# P15983, SLA class II histocompatibility antigen, DQ haplotype D beta chain in Sus scrofa

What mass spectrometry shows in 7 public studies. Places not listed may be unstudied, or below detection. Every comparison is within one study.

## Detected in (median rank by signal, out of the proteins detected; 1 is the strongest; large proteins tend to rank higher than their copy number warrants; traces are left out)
- proximal colon: rank 160 of 3500 (1 study)
- cecum: rank 210 of 3500 (1 study)
- lung: rank 410 of 6100 (1 study)
- duodenum: rank 1000 of 3500 (1 study)
- breast: rank 1000 of 2200 (1 study)
- vocal fold: rank 1100 of 1600 (1 study)
- heart: rank 1500 of 2400 (1 study)
- endometrium: rank 2200 of 5100 (1 study)
- pancreas: rank 2900 of 6900 (1 study)